**Arabidopsis thaliana RPL26A (Large ribosomal subunit protein uL24z) [P51414]**

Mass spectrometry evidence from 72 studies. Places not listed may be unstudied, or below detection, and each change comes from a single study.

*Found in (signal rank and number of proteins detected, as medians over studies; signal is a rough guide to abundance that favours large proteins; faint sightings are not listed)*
- mature pollen; #13 of 3700 (1 study)
- embryo; #49 of 1900 (1 study)
- cell suspension culture; #190 of 4800 (1 study)
- whole plant; #260 of 4600 (5 studies, 130 to 370)
- cultured cells; #260 of 3500 (3 studies, 150 to 820)
- seed; #310 of 4600 (2 studies, 230 to 380)
- shoot; #430 of 4400 (5 studies, 290 to 1500)
- rosette; #390 of 3100 (4 studies, 310 to 2200)
- seedling; #440 of 3800 (20 studies, middle half 310 to 760)
- root; #620 of 5700 (6 studies, 110 to 1600)
- dry seed; #480 of 2800 (1 study)
- leaf; #430 of 2100 (17 studies, middle half 290 to 590)
- leaf trichomes; #330 of 940 (1 study)
- seedling (Arabidopsis thaliana with Actinacidiphila bryophytorum); #560 of 2400 (1 study)
- seedling (Arabidopsis thaliana with Actinacidiphila cocklensis); #620 of 2400 (1 study)
- leaf epidermis; #1400 of 3700 (1 study)
- leaf epidermis (Arabidopsis thaliana with Fusarium graminearum); #1400 of 3600 (1 study)

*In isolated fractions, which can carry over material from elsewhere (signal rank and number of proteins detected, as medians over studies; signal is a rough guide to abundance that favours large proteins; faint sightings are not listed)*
- seed, monosomes; #87 of 6300 (1 study)
- inflorescence, nuclei-enriched extract; #73 of 3200 (1 study)
- seed, polysomes; #120 of 5300 (1 study)
- root, plasma membrane; #130 of 4800 (1 study)
- cultured cells, clathrin-coated vesicles; #220 of 3400 (1 study)
- leaf, membranes; #240 of 2600 (1 study)
- leaf, thylakoid membranes; #260 of 2000 (1 study)
- leaf, Golgi apparatus; #190 of 730 (1 study)
- leaf, cell wall; #340 of 2300 (1 study)
- leaf, ammonium sulfate fraction; #300 of 1300 (1 study)
- cotyledon, soluble fraction; #450 of 1800 (1 study)
- chloroplasts; #690 of 3700 (1 study)
- shoot, thylakoids; #650 of 2600 (1 study)

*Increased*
- Arabidopsis thaliana suspension cell cultures; phosphate vs phosphate-starved: 1.6x (n=4)
- seeds of Arabidopsis thaliana Col-0; 26 h vs 6 h after imbibition: 2x (n=3)
- seeds of Arabidopsis thaliana Col-0; 48 h vs 26 h after imbibition: 1.5x (n=3)
- whole seedlings of Arabidopsis thaliana Col-0 grown 3 days in the dark; 48 h white light vs 0 h (etiolated): 1.7x (n=3)
- whole seedlings of Arabidopsis thaliana Col-0 grown 3 days in the dark; 72 h white light vs 0 h (etiolated): 2x (n=3)
- whole seedlings of Arabidopsis thaliana Col-0 grown 3 days in the dark; 96 h white light vs 0 h (etiolated): 2.2x (n=3)
- shoots of Arabidopsis thaliana seedlings; 48 h phosphate resupply vs continued phosphate starvation: 2.2x (n=4)

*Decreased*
- rosette leaves of hydroponically grown Arabidopsis thaliana Col-0 plants; simultaneous copper and iron deficiency vs control: 2.1x (n=4)
- seeds of Arabidopsis thaliana accession Cvi-0 vs seeds of Arabidopsis thaliana accession Col-0; Cvi-0 vs Col-0, imbibed seeds, monosomal fraction: 4.5x (n=3)
- seedlings of Arabidopsis thaliana Col-0; 150 mM NaCl for 2 days vs untreated, in Col-0: 2.7x (n=3)